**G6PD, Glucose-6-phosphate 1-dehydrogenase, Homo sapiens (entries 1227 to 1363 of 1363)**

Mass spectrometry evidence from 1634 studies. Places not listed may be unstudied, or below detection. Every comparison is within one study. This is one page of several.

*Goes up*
* pancreatic ductal adenocarcinoma vs normal [formalin-fixed paraffin-embedded pancreas tissue from people]: 4.5× (n=9)
* JWJ-01-306 (5 days) vs DMSO [human pancreatic ductal adenocarcinoma cells]: 1.8× (n=3)
* sotorasib plus JWJ-01-306 vs sotorasib alone (5 days) [human pancreatic ductal adenocarcinoma cells]: 1.7× (n=3)
* day 59 duct-like organoids vs day 13 pancreatic progenitors [pancreatic cells differentiated in vitro from human embryonic stem cell line HUES8]: 1.6× (n=3)
* PC3 prostate cancer cells vs benign RWPE-1 cells, both in MEM [human PC3 prostate cancer cells vs human RWPE-1 benign prostate epithelial cells]: 2.6× (n=3)
* STAU1 knockdown vs control [human RD embryonal rhabdomyosarcoma cells]: 2× (n=3)
* doxycycline-induced EWSR1-FLI1 knockdown vs untreated [human RD-ES Ewing sarcoma cells with doxycycline-inducible EWSR1-FLI1 shRNA]: 1.8× (n=3)
* 48 h after enzymatic dissociation vs undissociated monolayer [human induced pluripotent stem cell-derived retinal pigment epithelium monolayers]: 1.4× (n=3)
* palbociclib alone (enlarged) vs palbociclib plus Torin1 for 6 days [human RPE1 cells arrested in G1 with palbociclib]: 1.3× (n=3)
* FT671 vs DMSO, undifferentiated [human SH-SY5Y neuroblastoma cells]: 1.9× (n=3)
* differentiation for 10 days vs undifferentiated, wild type [human SH-SY5Y neuroblastoma cells]: 2.1× (n=3)
* skin incision vs contralateral non-incised skin [skin biopsies of human volunteers]: 1.6× (n=21)
* 2 days after wounding vs 1 day after wounding [full-thickness skin biopsies from leg wounds of healthy older adults]: 2.1× (n=14)
* 7 days after wounding vs 1 day after wounding [full-thickness skin biopsies from leg wounds of healthy older adults]: 1.9× (n=14)
* CDS2 knockout vs control sgRNA [human SK-MEL-2 melanoma cells]: 1.6× (n=4)
* periprosthetic joint infection vs non-infectious arthroplasty failure [sonicate fluid from arthroplasty components removed at revision surgery from people]: 4.4× (n=24)
* MZ1-resistant vs parental [human SUM159 breast cancer cells]: 2.4× (n=4)
* TNF plus cycloheximide (4 h) vs before treatment [culture supernatant of human THP-1 cells]: 1.7× (n=4)
* TNF plus cycloheximide (24 h) vs before treatment [culture supernatant of human THP-1 cells]: 2× (n=4)
* PMA-differentiated M0 macrophages vs undifferentiated THP-1 monocytes [PMA-differentiated human THP-1 macrophages vs human THP-1 cells]: 1.6× (n=3)
* prostratin vs untreated [human U1 promonocytic cells latently infected with HIV-1]: 1.6× (n=3)
* U266 EVs vs MM.1s EVs [extracellular vesicles from human U266 multiple myeloma cells vs extracellular vesicles from human MM.1s multiple myeloma cells]: 9.5× (n=3)
* laminar shear stress vs static [human umbilical vein endothelial cells (HUVEC) cultured under flow or static conditions]: 1.5× (n=4)

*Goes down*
* 22Rv1 prostate cancer cells vs benign RWPE-1 cells, both in MEM [human 22Rv1 prostate cancer cells vs human RWPE-1 benign prostate epithelial cells]: 2.5× (n=3)
* dBET6-resistant vs parental [human A1847 ovarian cancer cells]: 2.4× (n=4)
* thalidomide-degrader-resistant vs parental [human A1847 ovarian cancer cells]: 2× (n=4)
* EBV infection (7 days) vs uninfected [primary B cells isolated from human peripheral blood and cultured]: 1.4× (n=3)
* EBV infection (14 days) vs uninfected [primary B cells isolated from human peripheral blood and cultured]: 1.7× (n=3)
* EBV infection (28 days) vs uninfected [primary B cells isolated from human peripheral blood and cultured]: 1.9× (n=3)
* bone marrow (immature) reticulocytes vs circulating reticulocytes [human bone marrow reticulocytes vs human circulating reticulocytes isolated from peripheral blood]: 3.2× (n=4)
* 3D culture vs 2D culture [human C3A hepatocellular carcinoma cells]: 1.6× (n=3)
* ERRα shRNA knockdown vs control shRNA [human Caki-1 clear cell renal carcinoma cells]: 2.1× (n=3)
* 30 days of differentiation vs undifferentiated stem cells [human neocortex-derived neuroepithelial stem cell cultures]: 3.6× (n=3)
* 60 days of differentiation vs undifferentiated stem cells [human neocortex-derived neuroepithelial stem cell cultures]: 4.2× (n=3)
* 90 days of differentiation vs undifferentiated stem cells [human neocortex-derived neuroepithelial stem cell cultures]: 3.5× (n=3)
* 120 days of differentiation vs undifferentiated stem cells [human neocortex-derived neuroepithelial stem cell cultures]: 3.7× (n=2)
* Barrett's esophagus vs normal esophagus [esophageal biopsies from humans]: 49× (n=5)
* TIMMDC1 knockout vs wild type [human HEK293T cells]: 1.6× (n=3)
* serum-free substitute vs fetal bovine serum at seeding, 3 weeks culture [3D spheroids of primary human hepatocytes]: 2× (n=4)
* HCMV infection (72 h) vs mock, in wild-type cells [human HFF-1 foreskin fibroblasts]: 2.5× (n=4)
* HCMV infection (72 h) vs mock, in ZAP knockout cells [human HFF-1 foreskin fibroblasts]: 2× (n=4)
* MG132 (from 2 h after infection) vs no MG132, in vaccinia virus infection at 12 h [human HFFF-TERT fibroblasts]: 1.3× (n=3)
* day 4 vs day 0 of neuronal differentiation [H9 human embryonic stem cells differentiating into induced neurons by NGN2 induction]: 1.3× (n=2)
* day 40 neurons vs undifferentiated iPSCs [human iPSC-derived NGN2-induced glial-free excitatory neurons (igNeurons) differentiated from iPSCs]: 2.4× (n=3)
* iPSC 201B7 vs parental dermal fibroblasts [human induced pluripotent stem cells 201B7 vs human dermal fibroblasts HDF1388 in culture]: 2.7× (n=3)
* day 60 vs day 5 of maturation, wild type [human iPSC-derived cardiomyocytes]: 8.2× (n=3)
* day 60 vs day 5 of maturation, cTnC D65A mutant [human iPSC-derived cardiomyocytes]: 3.8× (n=3)
* day 7 of differentiation vs day 0 iPSCs [human Ff-I01 iPSCs differentiated into hepatocyte-like cells in 2D culture]: 3.2× (n=3)
* day 9 of differentiation vs day 0 iPSCs [human Ff-I01 iPSCs differentiated into hepatocyte-like cells in 2D culture]: 2.9× (n=3)
* day 11 of differentiation vs day 0 iPSCs [human Ff-I01 iPSCs differentiated into hepatocyte-like cells in 2D culture]: 3.9× (n=3)
* day 13 of differentiation vs day 0 iPSCs [human Ff-I01 iPSCs differentiated into hepatocyte-like cells in 2D culture]: 3.9× (n=3); this study has 2 more such comparisons
* basal-out suspension culture vs Matrigel culture, both in differentiation medium for 6 days [human jejunal enteroids derived from adult stem cells]: 1.7× (n=4)
* imatinib-resistant ImR vs parental K562, both drug-free [human K562 chronic myeloid leukemia cells and their imatinib-resistant derivative ImR]: 2× (n=4)
* differentiation day 2 (48 h) vs proliferating myoblasts (day -1) [immortalized human KM155C25 skeletal muscle satellite cells]: 1.4× (n=3)
* differentiation day 3 (72 h) vs proliferating myoblasts (day -1) [immortalized human KM155C25 skeletal muscle satellite cells]: 1.8× (n=3)
* differentiation day 4 (96 h) vs proliferating myoblasts (day -1) [immortalized human KM155C25 skeletal muscle satellite cells]: 1.9× (n=3)
* doxycycline-induced expanded PABPN1 (Ala16) vs vehicle [soluble nuclear fraction of human MB135 myoblasts with inducible PABPN1 Ala16]: 1.6× (n=3)
* co-culture with neural progenitor cells vs spheroids alone [human MCF-7 breast cancer cells FACS-sorted from 3D spheroids]: 1.8× (n=4)
* CAF-induced MDSC vs immature dendritic cells [monocyte-derived myeloid cells from healthy human blood donors]: 1.6× (n=3)
* day 10 vs day 1 of differentiation, without IGF1 [primary human myotubes differentiated in culture from skeletal muscle myoblasts in serum-free medium]: 1.5× (n=4)
* day 10 vs day 1 of differentiation, with IGF1 [primary human myotubes differentiated in culture from skeletal muscle myoblasts in serum-free medium]: 1.6× (n=4)
* 500 nM brequinar (7 days) vs DMSO [human PaTu-8902 pancreatic cancer cells]: 1.4× (n=3)
* day 18 vs day 0 of neuronal induction, 2D culture [human ReNcell neural stem cells differentiated into neurons]: 1.3× (n=2)
* differentiated vs undifferentiated, wild type [human SH-SY5Y neuroblastoma cells]: 1.9× (n=3)
* KSR1 knockout vs parental [human SK-MEL-239 BRAF V600E melanoma cells]: 1.8× (n=3)
* 500 nM decitabine vs untreated [human SKOV3-IP1 ovarian cancer cells]: 2.6× (n=3)
* FB23-2 (8 µM, 24 h) vs DMSO [patient-derived SU-DIPGXIII diffuse midline glioma cells]: 1.8× (n=3)
* oxaliplatin vs untreated, both with OGT knockdown [human SW620 colorectal cancer cells]: 1.5× (n=3)
* chronic vs acute stimulation at day 6 [in vitro stimulated primary human T cells]: 1.8× (n=3)
* chronic vs acute stimulation at day 8 [in vitro stimulated primary human T cells]: 1.7× (n=3)

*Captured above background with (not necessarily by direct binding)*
* PLIN1-APEX2 labeling vs negative control without H2O2, both with forskolin [neutravidin pull-downs of biotinylated proteins from human adipocytes differentiated in culture from adipose-derived progenitor cells]: 5.6× (n=3)
* extracellular vesicles vs conditioned medium [extracellular vesicles from primary human adipose-derived stem/stromal cells cultured in serum-free medium vs conditioned medium of primary human adipose-derived stem/stromal cells cultured in serum-free medium]: quantified only in ASC vesicles (n=3)
* furan-biotin BF6 with NBS oxidation vs DMSO only [avidin pull-downs from cultured human epithelial cells surface-labelled on ice]: 3.5× (n=3)
* HUWE1 pull-down vs IgG control, parental cells [immunoprecipitates from parental human HCT116 cells]: quantified only in Parental HUWE1 IP (n=3)
* HUWE1 pull-down vs IgG control, HUWE1-WT cells [immunoprecipitates from human HCT116 cells with the wild-type HUWE1 cysteine re-introduced at the endogenous locus]: 5.8× (n=3)
* AMP-Rlig1 pull-down vs bead control, unstressed cells [pull-downs with recombinant AMP-Rlig1 from lysates of human HEK293 Rlig1-knockout cells vs pull-downs with beads alone from lysates of human HEK293 Rlig1-knockout cells]: 7× (n=3)
* K57A-Rlig1 pull-down vs bead control, unstressed cells [pull-downs with recombinant K57A-Rlig1 from lysates of human HEK293 Rlig1-knockout cells vs pull-downs with beads alone from lysates of human HEK293 Rlig1-knockout cells]: 4.3× (n=3)
* K57A-Rlig1 pull-down vs bead control, menadione-treated cells [pull-downs with recombinant K57A-Rlig1 from lysates of human HEK293 Rlig1-knockout cells vs pull-downs with beads alone from lysates of human HEK293 Rlig1-knockout cells]: 3.4× (n=3)
* AIFM1-HA pull-down vs mock [anti-HA pull-downs from human HEK293T AIFM1 knockout cells]: quantified only in AIFM1-HA (n=4)
* AKAP2 pull-down vs empty vector pull-down [Strep-Tactin pull-downs from human HEK293T cells]: 2.6× (n=3)
* HA-tagged IGF2BP2 pull-down vs empty-vector control pull-down, Zika virus-infected [anti-HA pull-downs from human Huh7.5 hepatoma cells]: 15× (n=5)
* IFNAR2-TurboID vs Lyn11-GFP-TurboID, both with IFN-α2 for 60 min [streptavidin pull-downs of biotinylated proteins from human MRC-5/hTERT lung fibroblasts expressing TurboID fusions]: 2.1× (n=3)
* GFP-VPS4a pull-down vs GFP control pull-down [anti-GFP pull-downs from human U2OS cells]: 4.3× (n=3)

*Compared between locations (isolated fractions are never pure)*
* embryonal carcinoma cells vs foreskin fibroblasts [Homo sapiens]: 2.3× lower (n=3)
* anion exchange late peak vs early peak [guanidine-HCl extracts of thoracic aortic aneurysm tissue from patients]: 2.6× higher (n=3)
* density fraction 4 (endo-lysosomal-enriched EVs) vs fraction 1 (plasma membrane-enriched EVs) [extracellular vesicles isolated by density gradient from postmortem brain tissue of individuals with Alzheimer's disease]: 1.6× lower (n=8)
* P1 vs P2 subpopulation [small extracellular vesicles from human cardiac progenitor cell cultures, SEC-separated]: 1.6× higher (n=4)
* nucleus vs cytosol, resting cells [Homo sapiens CD4+ T cells]: 2.9× lower (n=3)
* membrane/organelle fraction vs cytosol, resting cells [Homo sapiens CD4+ T cells]: 2.4× lower (n=3)
* artery vs adjacent parenchyma, non-demented control [Homo sapiens]: 2.3× higher (n=4)
* isolated cerebral vessels vs bulk cortical tissue [cortical brain tissue of healthy adult humans]: 2.8× lower (n=4)
* nucleus vs cytoplasm in mock-infected cells [Homo sapiens cultured cells]: 21× lower (n=4)
* embryonic stem cells vs foreskin fibroblasts [Homo sapiens]: 5.8× lower (n=3)
* fibroblasts vs embryonic stem cells [Homo sapiens]: 2.3× higher (n=3)
* fibroblastic foci vs IPF alveoli [laser-capture microdissected formalin-fixed lung tissue from humans]: 1.6× lower (n=12)
* fibroblasts vs iPSCs [Homo sapiens]: 3.3× higher (n=3)
* foreskin fibroblasts vs H9 embryonic stem cells [Homo sapiens]: 1.9× higher (n=3)
* foreskin fibroblasts vs HS980 embryonic stem cells [Homo sapiens]: 1.3× higher (n=3)
* nuclear vs cytoplasmic fraction, mock-infected [Homo sapiens foreskin fibroblasts]: 12× lower (n=3)
* tumor cell regions vs cancer-associated fibroblast regions [Homo sapiens]: 2× higher (n=3)
* HBMEC/ciB vs hCMEC/D3 plasma membrane [Homo sapiens plasma membrane]: 1.6× lower (n=3)
* nuclear fraction vs cytoplasmic fraction [Homo sapiens HEK293F cells]: 20× lower (n=4)
* hepatic stellate cells vs hepatocytes [Homo sapiens]: quantified only in Stellate cells (n=3)
* HT-29 cells vs iPSCs [Homo sapiens]: 5.6× higher (n=3)
* Huh-7 Lunet hepatoma cells vs HEK293 cells [Homo sapiens]: 1.5× higher (n=4)
* HUVECs vs iPSCs [Homo sapiens]: 2× higher (n=3)
* hiPS cells vs HEK293 cells, both carrying inducible KRAB-dCas9 [Homo sapiens]: 2.4× higher (n=3)
* neurites vs somata, wild-type ZNF804A [Homo sapiens iPSC-derived cortical neurons]: 1.8× higher (n=5)
* KURAMOCHI vs CAOV3 cells [Homo sapiens]: 2.5× lower (n=6)
* CD44-negative GLAST-negative oligodendrocyte-like cells vs CD44-positive GLAST-positive astrocyte-like cells [sorted cells of the IDH1-mutant astrocytoma-derived line LGG275 after growth factor withdrawal]: 2.3× lower (n=3)
* low-density vs normal-density neutrophils, both from G-CSF-treated donors [Homo sapiens]: 2.2× lower (n=6)
* MCF-7 vs HEK293 cells [Homo sapiens]: 12× higher (n=3)
* MDA-MB-231 exosomes vs MCF7 exosomes [Homo sapiens extracellular vesicles]: 2.3× lower (n=4)
* MDA-MB-453 exosomes vs MCF7 exosomes [Homo sapiens extracellular vesicles]: 6.4× higher (n=4)
* nucleus vs whole cell input [human neural stem cells]: 3.2× lower (n=4)
* nucleus vs cytosol [human neural stem cells]: 4.1× lower (n=4)
* ductal organoids vs exocrine tissue [Homo sapiens]: 6.4× higher (n=2)
* PC3 vs 22RV1 cells, both vehicle controls in full medium [Homo sapiens]: 9.1× higher (n=2)
* SCC-25 cells vs HSC-6 cells [Homo sapiens]: 4.6× lower (n=3)
* fast-twitch vs slow-twitch fibers, before training [Homo sapiens skeletal muscle fibers]: 9.6× lower (n=5)
* small extracellular vesicles vs cell lysate [human SW620 colorectal cancer cells]: 1.6× lower (n=3)
* extracellular vesicles vs whole cell lysate [Homo sapiens trophectoderm stem cells]: 3.1× higher (n=6)

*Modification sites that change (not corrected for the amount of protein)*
* S8 phosphorylation (P11413): 10% serum (10 min) vs untreated [human DLD-1 cells]: 1.8× lower (n=4)
* T402 phosphorylation (P11413): SCF (8 min) vs untreated [human skin-derived mast cells cultured from skin]: 1.6× lower (n=3)
* T402 phosphorylation (P11413): SCF (30 min) vs untreated [human skin-derived mast cells cultured from skin]: 1.5× lower (n=3)
* T402 phosphorylation (P11413): SCF (8 min) vs untreated [human skin-derived mast cells cultured from foreskin tissue]: 1.6× lower (n=3)
* T402 phosphorylation (P11413): SCF (30 min) vs untreated [human skin-derived mast cells cultured from foreskin tissue]: 1.5× lower (n=3)
* T506 phosphorylation (P11413): 10% serum (10 min) vs untreated [human ML-1 cells]: 2.7× lower (n=4)
* Y401 phosphotyrosine (P11413): CRP-XL (10 µg/ml, 5 min) vs resting [washed blood platelets from healthy adult volunteers]: 1.4× lower (n=5)
* Y401 phosphorylation (P11413): imatinib-resistant ImR vs parental K562, both drug-free [human K562 chronic myeloid leukemia cells and their imatinib-resistant derivative ImR]: 2.3× lower (n=4)
* Y401 tyrosine phosphorylation (P11413): 3-IB-PP1 (15 min) vs DMSO [human TMD8 B-cell lymphoma cells expressing analog-sensitive CSK-T266G]: 1.6× lower (n=2)
* Y503 tyrosine phosphorylation (P11413): CSK inhibitor (15 min) vs DMSO [human DOHH2 B-cell lymphoma cells]: 1.5× lower (n=3)
* Y503 tyrosine phosphorylation (P11413): CSK inhibitor (120 min) vs DMSO [human DOHH2 B-cell lymphoma cells]: 1.6× higher (n=3)
* Y503 phosphorylation (P11413): osimertinib-resistant AZR3 vs sensitive parental, both DMSO-treated [human H1975 lung adenocarcinoma cells]: 1.9× lower (n=3)
* Y503 tyrosine phosphorylation (P11413): CSK inhibitor (120 min) vs DMSO [human TMD8 B-cell lymphoma cells]: 2.3× higher (n=3)
* Y507 phosphotyrosine (P11413): pirtobrutinib vs DMSO in wild-type BTK cells [human TMD8 lymphoma cells expressing BTK]: 1.6× higher (n=2)
* Y507 phosphotyrosine (P11413): pirtobrutinib vs DMSO in BTK L528W cells [human TMD8 lymphoma cells expressing BTK]: 1.9× higher (n=3)